**Targeted phenolic profile of old pear (Pyrus communis) leaves**

Mature leaves of European pear from a germplasm collection were extracted in methanol. A targeted LC-MS/MS panel measured their phenolics. Arbutin, the beta-glucoside of hydroquinone, is a well-known constituent of pear leaves and is made by glucosylation of hydroquinone.

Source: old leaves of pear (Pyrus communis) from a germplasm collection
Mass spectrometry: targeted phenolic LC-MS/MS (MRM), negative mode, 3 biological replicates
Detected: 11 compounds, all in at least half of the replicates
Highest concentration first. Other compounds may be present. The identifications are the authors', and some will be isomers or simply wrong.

Arbutin
Chlorogenic acid
Neochlorogenic acid
Epicatechin
Catechin
Cryptochlorogenic acid
Procyanidin B3
Procyanidin B1
Eriodictyol
Ellagic acid
Epigallocatechin

Arbutin leads the list, followed by chlorogenic acid and its isomer neochlorogenic acid, with the flavan-3-ols epicatechin and catechin behind. Phloridzin was not detected, in contrast to apple leaves.